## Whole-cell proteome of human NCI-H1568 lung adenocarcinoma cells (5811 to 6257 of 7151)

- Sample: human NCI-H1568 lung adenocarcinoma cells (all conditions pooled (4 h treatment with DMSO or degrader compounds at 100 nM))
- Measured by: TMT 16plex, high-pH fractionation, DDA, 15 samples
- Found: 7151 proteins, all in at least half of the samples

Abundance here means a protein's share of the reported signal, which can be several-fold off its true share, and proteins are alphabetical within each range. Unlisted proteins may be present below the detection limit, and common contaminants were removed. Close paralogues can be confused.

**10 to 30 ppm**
- AAMDC Mth938 domain-containing protein
- ABCB5 ATP-binding cassette sub-family B member 5
- ABI2 Abl interactor 2
- ACOT13 Acyl-coenzyme A thioesterase 13
- ADGRE2 Adhesion G protein-coupled receptor E2
- AFG1L AFG1-like ATPase
- AHCYL2 Adenosylhomocysteinase 3
- AKAP11 A-kinase anchor protein 11
- ALDOC Fructose-bisphosphate aldolase C
- AMIGO2 Amphoterin-induced protein 2
- AMZ2 Archaemetzincin-2
- ANXA8 Annexin A8
- AP4S1 AP-4 complex subunit sigma-1
- AP5M1 AP-5 complex subunit mu-1
- APH1A Gamma-secretase subunit APH-1A
- APOBEC3C DNA dC->dU-editing enzyme APOBEC-3C
- ARAP2 Arf-GAP with Rho-GAP domain, ANK repeat and PH domain-containing protein 2
- ARL15 ADP-ribosylation factor-like protein 15
- ARMC5 Armadillo repeat-containing protein 5
- ATF1 Cyclic AMP-dependent transcription factor ATF-1
- ATF3 Cyclic AMP-dependent transcription factor ATF-3
- ATF7 Cyclic AMP-dependent transcription factor ATF-7
- ATG101 Autophagy-related protein 101
- ATG13 Autophagy-related protein 13
- B4GAT1 Beta-1,4-glucuronyltransferase 1
- BACC1 BPTF-associated chromatin complex component 1
- BAK1 Bcl-2 homologous antagonist/killer
- BCL2L1 Bcl-2-like protein 1
- BCL2L2 Bcl-2-like protein 2
- BEND7 BEN domain-containing protein 7
- BLOC1S4 Biogenesis of lysosome-related organelles complex 1 subunit 4
- BRCA1 Breast cancer type 1 susceptibility protein
- BRMS1 Breast cancer metastasis-suppressor 1
- BRWD1 Bromodomain and WD repeat-containing protein 1
- BTBD10 BTB/POZ domain-containing protein 10
- BTBD2 BTB/POZ domain-containing protein 2
- C16orf87 UPF0547 protein C16orf87
- C1orf174 UPF0688 protein C1orf174
- C1orf43 Protein C1orf43
- C2CD2 C2 domain-containing protein 2
- C2orf76 UPF0538 protein C2orf76
- C6orf47 Uncharacterized protein C6orf47
- C6orf89 Bombesin receptor-activated protein C6orf89
- C9orf72 Guanine nucleotide exchange factor C9orf72
- CACUL1 CDK2-associated and cullin domain-containing protein 1
- CAMKK2 Calcium/calmodulin-dependent protein kinase kinase 2
- CAPS Calcyphosin
- CARNMT1 Carnosine N-methyltransferase
- CASP7 Caspase-7
- CBR4 3-oxoacyl-[acyl-carrier-protein] reductase
- CCDC127 Coiled-coil domain-containing protein 127
- CCNB2 G2/mitotic-specific cyclin-B2
- CCND1 G1/S-specific cyclin-D1
- CCNL1 Cyclin-L1
- CD274 Programmed cell death 1 ligand 1
- CDC25B M-phase inducer phosphatase 2
- CDC37L1 Hsp90 co-chaperone Cdc37-like 1
- CDC42EP1 Cdc42 effector protein 1
- CDK8 Cyclin-dependent kinase 8
- CDKN1B Cyclin-dependent kinase inhibitor 1B
- CEBPB CCAAT/enhancer-binding protein beta
- CENATAC Centrosomal AT-AC splicing factor
- CENPH Centromere protein H
- CENPN Centromere protein N
- CEPT1 Choline/ethanolaminephosphotransferase 1
- CERS5 Ceramide synthase 5
- CERS6 Ceramide synthase 6
- CHCHD1 Small ribosomal subunit protein mS37
- CHCHD10 Coiled-coil-helix-coiled-coil-helix domain-containing protein 10, mitochondrial
- CIAO2B Cytosolic iron-sulfur assembly component 2B
- CINP Cyclin-dependent kinase 2-interacting protein
- CLCN7 H(+)/Cl(-) exchange transporter 7
- CLDN3 Claudin-3
- CLDND1 Claudin domain-containing protein 1
- CLIC5 Chloride intracellular channel 5
- CLN3 Battenin
- CLSPN Claspin
- CNKSR1 Connector enhancer of kinase suppressor of ras 1
- CNOT8 CCR4-NOT transcription complex subunit 8
- COL18A1 Collagen alpha-1(XVIII) chain
- COL3A1 Collagen alpha-1(III) chain
- COMMD1 COMM domain-containing protein 1
- COPRS Coordinator of PRMT5 and differentiation stimulator
- COQ3 Ubiquinone biosynthesis O-methyltransferase, mitochondrial
- CORO2A Coronin-2A
- CPEB4/CPEB3 Cytoplasmic polyadenylation element-binding protein 4
- CRBN Protein cereblon
- CREBBP CREB-binding protein
- CTIF CBP80/20-dependent translation initiation factor
- CYP20A1 Cytochrome P450 20A1
- DCAF6 DDB1- and CUL4-associated factor 6
- DCP1B mRNA-decapping enzyme 1B
- DCUN1D4 DCN1-like protein 4
- DDX60 Probable ATP-dependent RNA helicase DDX60
- DERPC Decreased expression in renal and prostate cancer protein
- DGAT1 Diacylglycerol O-acyltransferase 1
- DGUOK Deoxyguanosine kinase, mitochondrial
- DHDDS Dehydrodolichyl diphosphate synthase complex subunit DHDDS
- DIPK2A Divergent protein kinase domain 2A
- DNAJC6 Auxilin
- DNASE1L1 Deoxyribonuclease-1-like 1
- DPAGT1 UDP-N-acetylglucosamine--dolichyl-phosphate N-acetylglucosaminephosphotransferase
- DPCD Protein DPCD
- DPH7 Diphthine methyltransferase
- DPM3 Dolichol-phosphate mannosyltransferase subunit 3
- DUSP4 Dual specificity protein phosphatase 4
- DUSP9 Dual specificity protein phosphatase 9
- E2F4 Transcription factor E2F4
- E2F5 Transcription factor E2F5
- EFCAB7 EF-hand calcium-binding domain-containing protein 7
- EIF1 Eukaryotic translation initiation factor 1
- ELOVL5 Very long chain fatty acid elongase 5
- ELP5 Elongator complex protein 5
- EMC10 ER membrane protein complex subunit 10
- ENTPD2 Ectonucleoside triphosphate diphosphohydrolase 2
- EPHB3 Ephrin type-B receptor 3
- ESS2 Splicing factor ESS-2 homolog
- ETS1 Protein C-ets-1
- EVI5 Ecotropic viral integration site 5 protein homolog
- F13A1 Coagulation factor XIII A chain
- FAM135A Protein FAM135A
- FAM169A Soluble lamin-associated protein of 75 kDa
- FAM210A Protein FAM210A
- FARP1 FERM, ARHGEF and pleckstrin domain-containing protein 1
- FGD3 FYVE, RhoGEF and PH domain-containing protein 3
- FLVCR1 Choline/ethanolamine transporter FLVCR1
- FLYWCH1 FLYWCH-type zinc finger-containing protein 1
- FLYWCH2 FLYWCH family member 2
- FMC1 Protein FMC1 homolog
- FOXC2 Forkhead box protein C2
- GABPB2 GA-binding protein subunit beta-2
- GATC Glutamyl-tRNA(Gln) amidotransferase subunit C, mitochondrial
- GBP4 Guanylate-binding protein 4
- GDE1 Glycerophosphodiester phosphodiesterase 1
- GDPD3 Lysophospholipase D GDPD3
- GDPGP1 GDP-D-glucose phosphorylase 1
- GEMIN6 Gem-associated protein 6
- GLCE D-glucuronyl C5-epimerase
- GPAM Glycerol-3-phosphate acyltransferase 1, mitochondrial
- GPN3 GPN-loop GTPase 3
- GPR107 Protein GPR107
- GPSM2 G-protein-signaling modulator 2
- GPX4 Phospholipid hydroperoxide glutathione peroxidase GPX4
- GRIP1 Glutamate receptor-interacting protein 1
- GSDMC Gasdermin-C
- GTF2A1 Transcription initiation factor IIA subunit 1
- GULP1 PTB domain-containing engulfment adapter protein 1
- GXYLT1 Glucoside xylosyltransferase 1
- HABP4 Intracellular hyaluronan-binding protein 4
- HAUS7 HAUS augmin-like complex subunit 7
- HDAC8 Histone deacetylase 8
- HIVEP1 Zinc finger protein 40
- HPS3 BLOC-2 complex member HPS3
- HSPA1L Heat shock 70 kDa protein 1-like
- IBTK Inhibitor of Bruton tyrosine kinase
- ICMT Protein-S-isoprenylcysteine O-methyltransferase
- IFI35 Interferon-induced 35 kDa protein
- IFRD1 Interferon-related developmental regulator 1
- IFT56 Intraflagellar transport protein 56
- IL13RA1 Interleukin-13 receptor subunit alpha-1
- IMPA2 Inositol monophosphatase 2
- ING5 Inhibitor of growth protein 5
- INPP4A Inositol polyphosphate-4-phosphatase type I A
- IRF9 Interferon regulatory factor 9
- ITGB1BP1 Integrin beta-1-binding protein 1
- ITGB8 Integrin beta-8
- KAT14 Cysteine-rich protein 2-binding protein
- KATNB1 Katanin p80 WD40 repeat-containing subunit B1
- KBTBD7 Kelch repeat and BTB domain-containing protein 7
- KCT2 Keratinocyte-associated transmembrane protein 2
- KCTD5 BTB/POZ domain-containing protein KCTD5
- KDM5C Lysine-specific demethylase 5C
- KHDC4 KH homology domain-containing protein 4
- KIF13A Kinesin-like protein KIF13A
- KLHL7 Kelch-like protein 7
- L3MBTL3 Lethal(3)malignant brain tumor-like protein 3
- LACC1 Purine nucleoside phosphorylase LACC1
- LAMTOR5 Ragulator complex protein LAMTOR5
- LCMT2 tRNA wybutosine-synthesizing protein 4
- LGALSL Galectin-related protein
- LNX2 Ligand of Numb protein X 2
- LRCH1 Leucine-rich repeat and calponin homology domain-containing protein 1
- LRP10 Low-density lipoprotein receptor-related protein 10
- LRP8 Low-density lipoprotein receptor-related protein 8
- LRR1 Leucine-rich repeat protein 1
- MALT1 Mucosa-associated lymphoid tissue lymphoma translocation protein 1
- MAML1 Mastermind-like protein 1
- MAN2A2 Alpha-mannosidase 2x
- MARS2 Methionine--tRNA ligase, mitochondrial
- MB Myoglobin
- MBD4 Methyl-CpG-binding domain protein 4
- MCEE Methylmalonyl-CoA epimerase, mitochondrial
- MED26 Mediator of RNA polymerase II transcription subunit 26
- METTL15 12S rRNA N(4)-cytidine methyltransferase METTL15
- METTL18 Histidine protein methyltransferase 1 homolog
- MFSD12 Major facilitator superfamily domain-containing protein 12
- MGAT4B Alpha-1,3-mannosyl-glycoprotein 4-beta-N-acetylglucosaminyltransferase B
- MIER3 Mesoderm induction early response protein 3
- MINDY1 Ubiquitin carboxyl-terminal hydrolase MINDY-1
- MIS12 Protein MIS12 homolog
- MLPH Melanophilin
- MLYCD Malonyl-CoA decarboxylase, mitochondrial
- MMADHC Cobalamin trafficking protein CblD
- MOB2 MOB kinase activator 2
- MOB4 MOB-like protein phocein
- MPDZ Multiple PDZ domain protein
- MRPL10 Large ribosomal subunit protein uL10m
- MRPL18 Large ribosomal subunit protein uL18m
- MRPL20 Large ribosomal subunit protein bL20m
- MRPL42 Large ribosomal subunit protein mL42
- MRPS11 Small ribosomal subunit protein uS11m
- MRPS18A Large ribosomal subunit protein mL66
- MSI1 RNA-binding protein Musashi homolog 1
- MT-ND5 NADH-ubiquinone oxidoreductase chain 5
- MTCL1 Microtubule cross-linking factor 1
- MTFR1 Mitochondrial fission regulator 1
- MTHFR Methylenetetrahydrofolate reductase (NADPH)
- MTRF1 Peptide chain release factor 1, mitochondrial
- MUL1 Mitochondrial ubiquitin ligase activator of NFKB 1
- NACC2 Nucleus accumbens-associated protein 2
- NBEA Neurobeachin
- NCOA6 Nuclear receptor coactivator 6
- NCOA7 Nuclear receptor coactivator 7
- NCS1 Neuronal calcium sensor 1
- NDOR1 NADPH-dependent diflavin oxidoreductase 1
- NDUFB7 NADH dehydrogenase [ubiquinone] 1 beta subcomplex subunit 7
- NEDD9 Enhancer of filamentation 1
- NEK6 Serine/threonine-protein kinase Nek6
- NENF Neudesin
- NEURL4 Neuralized-like protein 4
- NFKBIB NF-kappa-B inhibitor beta
- NFKBIE NF-kappa-B inhibitor epsilon
- NFYB Nuclear transcription factor Y subunit beta
- NME7 Nucleoside diphosphate kinase homolog 7
- NOMO1 BOS complex subunit NOMO1
- NOS1AP Carboxyl-terminal PDZ ligand of neuronal nitric oxide synthase protein
- NPHP1 Nephrocystin-1
- NPM3 Nucleoplasmin-3
- NPRL3 GATOR1 complex protein NPRL3
- NPTX1 Neuronal pentraxin-1
- NRM Nurim
- NTN4 Netrin-4
- NUBPL Iron-sulfur cluster transfer protein NUBPL
- NUS1 Dehydrodolichyl diphosphate synthase complex subunit NUS1
- NXT2 NTF2-related export protein 2
- OBI1 ORC ubiquitin ligase 1
- ORAI1 Calcium release-activated calcium channel protein 1
- OSCP1 Protein OSCP1
- OXSM 3-oxoacyl-[acyl-carrier-protein] synthase, mitochondrial
- PAIP2 Polyadenylate-binding protein-interacting protein 2
- PARL Presenilin-associated rhomboid-like protein, mitochondrial
- PARVB Beta-parvin
- PCCB Propionyl-CoA carboxylase beta chain, mitochondrial
- PCDHB3 Protocadherin beta-3
- PDXP Chronophin
- PECR Peroxisomal trans-2-enoyl-CoA reductase
- PEX13 Peroxisomal membrane protein PEX13
- PEX16 Peroxisomal membrane protein PEX16
- PFKFB4 6-phosphofructo-2-kinase/fructose-2,6-bisphosphatase 4
- PGM2L1 Glucose 1,6-bisphosphate synthase
- PIGU GPI-anchor transamidase component PIGU
- PIK3C2B Phosphatidylinositol 4-phosphate 3-kinase C2 domain-containing subunit beta
- PIP4P2 Type 2 phosphatidylinositol 4,5-bisphosphate 4-phosphatase
- PKD2 Polycystin-2
- PLA2G15 Lysosomal phospholipase A and acyltransferase
- PLBD2 Putative phospholipase B-like 2
- PLEKHA6 Pleckstrin homology domain-containing family A member 6
- PLEKHN1 Pleckstrin homology domain-containing family N member 1
- PLEKHO2 Pleckstrin homology domain-containing family O member 2
- PLK2 Serine/threonine-protein kinase PLK2
- PLPP2 Phospholipid phosphatase 2
- PNKD Probable thioesterase PNKD
- POMGNT1 Protein O-linked-mannose beta-1,2-N-acetylglucosaminyltransferase 1
- PPOX Protoporphyrinogen oxidase
- PPP1R14B Protein phosphatase 1 regulatory subunit 14B
- PPP1R14C Protein phosphatase 1 regulatory subunit 14C
- PPP1R35 Protein phosphatase 1 regulatory subunit 35
- PPP3CB Serine/threonine-protein phosphatase 2B catalytic subunit beta isoform
- PPP3CC Serine/threonine-protein phosphatase 2B catalytic subunit gamma isoform
- PPP6R2 Serine/threonine-protein phosphatase 6 regulatory subunit 2
- PRKAR1B cAMP-dependent protein kinase type I-beta regulatory subunit
- PRKCE Protein kinase C epsilon type
- PRKCZ Protein kinase C zeta type
- PRKD3/PRKD1 Serine/threonine-protein kinase D3
- PROSER1 Proline and serine-rich protein 1
- PTCD2 Pentatricopeptide repeat-containing protein 2, mitochondrial
- PTGR3 Prostaglandin reductase 3
- PTPN13 Tyrosine-protein phosphatase non-receptor type 13
- PTPN3 Tyrosine-protein phosphatase non-receptor type 3
- PYROXD1 Pyridine nucleotide-disulfide oxidoreductase domain-containing protein 1
- QPCT Glutaminyl-peptide cyclotransferase
- RAB27B Ras-related protein Rab-27B
- RAD51AP1 RAD51-associated protein 1
- RAD9A Cell cycle checkpoint control protein RAD9A
- RASSF8 Ras association domain-containing protein 8
- RAVER2 Ribonucleoprotein PTB-binding 2
- RBCK1 RanBP-type and C3HC4-type zinc finger-containing protein 1
- RECQL4 ATP-dependent DNA helicase Q4
- REPIN1 DNA-binding protein REPIN1
- RETREG2 Reticulophagy regulator 2
- RETREG3 Reticulophagy regulator 3
- RFWD3 E3 ubiquitin-protein ligase RFWD3
- RGS20 Regulator of G-protein signaling 20
- RHOC Rho-related GTP-binding protein RhoC
- RIC8B Chaperone Ric-8B
- RIMKLB Beta-citrylglutamate synthase B
- RMDN2 Regulator of microtubule dynamics protein 2
- RMI2 RecQ-mediated genome instability protein 2
- RNASEH2C Ribonuclease H2 subunit C
- RNF149 E3 ubiquitin-protein ligase RNF149
- RNF167 E3 ubiquitin-protein ligase RNF167
- RNF187 E3 ubiquitin-protein ligase RNF187
- RNF223 RING finger protein 223
- RNF34 E3 ubiquitin-protein ligase RNF34
- RNF5 E3 ubiquitin-protein ligase RNF5
- RNF7 RING-box protein 2
- RPL39P5/RPL39 Putative ribosomal protein eL39-like 5
- RPS6KB1 Ribosomal protein S6 kinase beta-1
- RTN2 Reticulon-2
- RUNX1 Runt-related transcription factor 1
- S100A3 Protein S100-A3
- SAR1B Small COPII coat GTPase SAR1B
- SARAF Store-operated calcium entry-associated regulatory factor
- SCAMP4 Secretory carrier-associated membrane protein 4
- SCCPDH Saccharopine dehydrogenase-like oxidoreductase
- SCO1 Protein SCO1 homolog, mitochondrial
- SCO2 Protein SCO2 homolog, mitochondrial
- SCPEP1 Retinoid-inducible serine carboxypeptidase
- SDCCAG8 Serologically defined colon cancer antigen 8
- SENP1 Sentrin-specific protease 1
- SENP2 Sentrin-specific protease 2
- SENP8 Sentrin-specific protease 8
- SEPHS2 Selenide, water dikinase 2
- SERPINE1 Plasminogen activator inhibitor 1
- SH2D3A SH2 domain-containing protein 3A
- SH3D19 SH3 domain-containing protein 19
- SHANK2
- SHKBP1 SH3KBP1-binding protein 1
- SHPRH E3 ubiquitin-protein ligase SHPRH
- SHQ1 Protein SHQ1 homolog
- SHROOM2 Protein Shroom2
- SINHCAF SIN3-HDAC complex-associated factor
- SIX4 Homeobox protein SIX4
- SKP2 S-phase kinase-associated protein 2
- SLBP Histone RNA hairpin-binding protein
- SLC17A5 Sialin
- SLC20A2 Sodium-dependent phosphate transporter 2
- SLC27A1 Long-chain fatty acid transport protein 1
- SLC30A5 Proton-coupled zinc antiporter SLC30A5
- SLC35A3 UDP-N-acetylglucosamine transporter
- SLC35A4 SLC35A4 upstream open reading frame protein
- SLC46A1 Proton-coupled folate transporter
- SLC4A2 Anion exchange protein 2
- SLC7A6 Y+L amino acid transporter 2
- SLC7A6OS Probable RNA polymerase II nuclear localization protein SLC7A6OS
- SMC1B Structural maintenance of chromosomes protein 1B
- SMG7 Nonsense-mediated mRNA decay factor SMG7
- SMIM7 Small integral membrane protein 7
- SMPD1 Sphingomyelin phosphodiesterase
- SNX10 Sorting nexin-10
- SNX24 Sorting nexin-24
- SOCS6 Suppressor of cytokine signaling 6
- SPG7 Mitochondrial inner membrane m-AAA protease component paraplegin
- SPINDOC Spindlin interactor and repressor of chromatin-binding protein
- SPNS1 Protein spinster homolog 1
- SREBF1/SREBF2 Sterol regulatory element-binding protein 1
- STAMBPL1 AMSH-like protease
- STIM2 Stromal interaction molecule 2
- SUPT20H Transcription factor SPT20 homolog
- SUV39H2 Histone-lysine N-methyltransferase SUV39H2
- SYNJ1 Synaptojanin-1
- TAB2 TGF-beta-activated kinase 1 and MAP3K7-binding protein 2
- TAF10 Transcription initiation factor TFIID subunit 10
- TAF11 Transcription initiation factor TFIID subunit 11
- TAF12 Transcription initiation factor TFIID subunit 12
- TAF1C TATA box-binding protein-associated factor RNA polymerase I subunit C
- TAF8 Transcription initiation factor TFIID subunit 8
- TANGO6 Transport and Golgi organization protein 6 homolog
- TAPT1 Transmembrane anterior posterior transformation protein 1 homolog
- TAX1BP3 Tax1-binding protein 3
- TCEAL9 Transcription elongation factor A protein-like 9
- TDRD3 Tudor domain-containing protein 3
- TEAD3 Transcriptional enhancer factor TEF-5
- TEFM Transcription elongation factor, mitochondrial
- THG1L Probable tRNA(His) guanylyltransferase
- TIAM1 Rho guanine nucleotide exchange factor TIAM1
- TLCD4 TLC domain-containing protein 4
- TMC4 Voltage-gated chloride channel TMC4
- TMCO4 Transmembrane and coiled-coil domain-containing protein 4
- TMEM120A Transmembrane protein 120A
- TMEM128 Transmembrane protein 128
- TMEM179B Transmembrane protein 179B
- TMEM259 Membralin
- TMEM38B Trimeric intracellular cation channel type B
- TMEM9 Proton-transporting V-type ATPase complex assembly regulator TMEM9
- TMEM9B Transmembrane protein 9B
- TMLHE Trimethyllysine dioxygenase, mitochondrial
- TMT1A Thiol S-methyltransferase TMT1A
- TNFAIP1 BTB/POZ domain-containing adapter for CUL3-mediated RhoA degradation protein 2
- TOM1L1 TOM1-like protein 1
- TPM2 Tropomyosin beta chain
- TRAF3 TNF receptor-associated factor 3
- TRAFD1 TRAF-type zinc finger domain-containing protein 1
- TRAPPC2/TRAPPC2B Trafficking protein particle complex subunit 2
- TRIM11 E3 ubiquitin-protein ligase TRIM11
- TRMT10A tRNA methyltransferase 10 homolog A
- TSEN54 tRNA-splicing endonuclease subunit Sen54
- TSPAN15 Tetraspanin-15
- TSSC4 U5 small nuclear ribonucleoprotein TSSC4
- TVP23B/TVP23C Golgi apparatus membrane protein TVP23 homolog B
- UBAC2 Ubiquitin-associated domain-containing protein 2
- UBE3D E3 ubiquitin-protein ligase E3D
- UBL3 Ubiquitin-like protein 3
- UBP1 Upstream-binding protein 1
- UBXN2B UBX domain-containing protein 2B
- UCHL1 Ubiquitin carboxyl-terminal hydrolase isozyme L1
- UFC1 Ubiquitin-fold modifier-conjugating enzyme 1
- ULK1 Serine/threonine-protein kinase ULK1
- UMAD1 UBAP1-MVB12-associated (UMA)-domain containing protein 1
- UNG Uracil-DNA glycosylase
- URM1 Ubiquitin-related modifier 1
- USF2 Upstream stimulatory factor 2
- USP46/USP12 Ubiquitin carboxyl-terminal hydrolase 46
- UXS1 UDP-glucuronic acid decarboxylase 1
- VLDLR Very low-density lipoprotein receptor
- VPS54 Vacuolar protein sorting-associated protein 54
- VPS72 Vacuolar protein sorting-associated protein 72 homolog
- VPS8 Vacuolar protein sorting-associated protein 8 homolog
- WASF1 Actin-binding protein WASF1
- WBP2 WW domain-binding protein 2
- WDR20 WD repeat-containing protein 20
- WRAP73 WD repeat-containing protein WRAP73
- WWOX WW domain-containing oxidoreductase
- YAE1 Protein YAE1 homolog
- YIF1A Protein YIF1A
- ZBTB11 Zinc finger and BTB domain-containing protein 11
- ZBTB33 Transcriptional regulator Kaiso
- ZBTB40 Zinc finger and BTB domain-containing protein 40
- ZCRB1 Zinc finger CCHC-type and RNA-binding motif-containing protein 1
- ZFP64 Zinc finger protein 64
- ZNF146 Zinc finger protein OZF
- ZNF292 Zinc finger protein 292
- ZNF362 Zinc finger protein 362
- ZNF668 Zinc finger protein 668
- ZNF761/ZNF765/ZNF813/… Zinc finger protein 761
- ZNF768 Zinc finger protein 768
- ZSCAN25 Zinc finger and SCAN domain-containing protein 25